Drosophila melanogaster Dmel\CG18178 (GH03795p)

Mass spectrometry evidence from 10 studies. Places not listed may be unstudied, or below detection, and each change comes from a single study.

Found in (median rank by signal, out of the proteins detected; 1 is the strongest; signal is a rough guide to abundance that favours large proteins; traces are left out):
embryo | rank 970 of 1600 (1 study)
testis | rank 2200 of 5700 (1 study)
larva | rank 2100 of 5100 (2 studies, 1800 to 2400)
prepupa | rank 2600 of 6900 (1 study)
S2R+ cells | rank 2600 of 4200 (1 study)

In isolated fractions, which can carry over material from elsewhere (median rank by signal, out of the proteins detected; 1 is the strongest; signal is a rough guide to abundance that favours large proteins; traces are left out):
L2-4 cells, final pellet | rank 120 of 3300 (1 study)
Kc167 cells, nucleus | rank 580 of 3600 (1 study)
L2-4 cells, chromatin | rank 600 of 3400 (1 study)
L2-4 cells, soluble nuclear extract | rank 740 of 3800 (1 study)
L2-4 cells, membranes | rank 750 of 3900 (1 study)
L2-4 cells, cytoplasm | rank 800 of 3300 (1 study)

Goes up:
indirect flight muscles of adult Drosophila melanogaster; salm knockdown vs wild type: 3.4x (n=2)

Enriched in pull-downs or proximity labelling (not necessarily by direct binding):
anti-protein A pull-downs from cryo-milled Drosophila melanogaster embryos; NTAP-Ph pull-down vs mock pull-down: 4.8x (n=3)

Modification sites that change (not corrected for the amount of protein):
K168 SUMOylation (diGly remnant on lysine) (Q9VT38): ovaries of adult Drosophila melanogaster, Ni-affinity purified and K-GG enriched; 6xHis-SUMO-TR pull-down vs wild-type control pull-down: quantified only in His-SUMO (n=3)